Cricetulus griseus I79_005935 (Fibronectin type III domain-containing protein 3B)

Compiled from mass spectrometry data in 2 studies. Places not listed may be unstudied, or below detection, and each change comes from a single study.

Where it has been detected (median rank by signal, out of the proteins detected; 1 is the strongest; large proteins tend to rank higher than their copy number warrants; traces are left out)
  CHO-K1GS cells; #1100 of 4700 (1 study)
  CHO-K1 cells; #2200 of 5000 (2 studies, 1900 to 2600)

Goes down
  stationary phase (168 h) vs exponential growth phase (96 h) [non-antibody-producing CHO-K1GS cells grown in shake-flask culture]: 1.5x (n=4)